## Rv1610 (Possible conserved membrane protein) in Mycobacterium tuberculosis

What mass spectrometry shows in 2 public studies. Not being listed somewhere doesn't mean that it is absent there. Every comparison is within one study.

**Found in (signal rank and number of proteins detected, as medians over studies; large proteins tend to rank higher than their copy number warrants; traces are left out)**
cultured cells [no. 1700 of 2600 (1 study)]

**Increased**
corramycin (0.125x MIC, 5 d) vs DMSO, in Mycobacterium tuberculosis H37Ra cells grown in 7H9 medium with OADC: 3.2-fold (n=4)

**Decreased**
acid stress pH 4.5 vs pH 6.5, in cell lysate of Mycobacterium tuberculosis clinical isolate S169 cultures: 1.6-fold (n=3)